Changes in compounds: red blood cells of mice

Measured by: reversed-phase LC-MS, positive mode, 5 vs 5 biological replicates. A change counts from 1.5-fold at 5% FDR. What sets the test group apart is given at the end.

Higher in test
molecule	factor	replicates agreeing
Phosphate	1.8x	5/5
Pantetheine	1.7x	5/5
Tryptophan	1.6x	5/5

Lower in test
compound	factor	replicates agreeing
Spermidine	8.2x	5/5
CAR 10:1	4.5x	5/5
CAR 8:0	4.1x	5/5
Spermine	3.7x	5/5
CAR 8:1	3.5x	5/5
CAR 6:0	1.9x	5/5
Acetylcholine	1.8x	5/5
CAR 3:0	1.7x	5/5
Cytosine	1.6x	5/5
cAMP	1.5x	5/5

The comparison: 7 Gy irradiation vs not irradiated, after iron dextran infusion. Mice were loaded with iron by four retro-orbital infusions of iron dextran (50 mg iron in total), modelling the iron overload of chronically transfused patients. They then received 7 Gy of total-body cesium-137 gamma irradiation in two fractions. Red blood cells taken four days later are compared with those of iron-loaded mice that were not irradiated.

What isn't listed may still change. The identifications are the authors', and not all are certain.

As in mice without iron loading, spermidine and spermine drop markedly, and CAR 8:0, CAR 8:1 and CAR 10:1 decline. Tryptophan, pantetheine and phosphate rise modestly. Part of the polyamine decrease may reflect fewer young red cells after the marrow is ablated.